# Toxoplasma gondii microneme protein MIC2 (TGGT1_201780)

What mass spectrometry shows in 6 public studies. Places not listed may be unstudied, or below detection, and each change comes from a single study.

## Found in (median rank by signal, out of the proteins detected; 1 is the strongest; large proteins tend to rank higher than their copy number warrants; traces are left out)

• tachyzoites: #66 of 4400 (3 studies, 61 to 130)
• cultured cells: #82 of 2600 (1 study)

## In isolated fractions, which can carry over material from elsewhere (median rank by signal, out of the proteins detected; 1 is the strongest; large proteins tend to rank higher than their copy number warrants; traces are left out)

• tachyzoites, vesicle-depleted supernatant: #5 of 510 (1 study)
• tachyzoites, secreted proteins: #7 of 610 (1 study)

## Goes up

• Toxoplasma gondii infection vs uninfected [cultured human cells]: quantified only in infected (n=6)

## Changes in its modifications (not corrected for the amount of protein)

• S764 phosphorylation (TGGT1_201780): RON13 knock-down vs parental ΔKu80 strain [extracellular RH ΔKu80 Toxoplasma gondii tachyzoites harvested from human foreskin fibroblast cultures]: 11× lower (n=4)
• S764 phosphorylation (TGGT1_201780): RON13 knock-down complemented with wild-type RON13 vs complemented with catalytically dead RON13 [extracellular RH ΔKu80 Toxoplasma gondii tachyzoites harvested from human foreskin fibroblast cultures]: 12× higher (n=4)
• S764 phosphorylation (TGGT1_201780): wild-type RON13 complementation vs RON13 knock-down [extracellular RH ΔKu80 Toxoplasma gondii tachyzoites harvested from human foreskin fibroblast cultures]: 15× higher (n=4)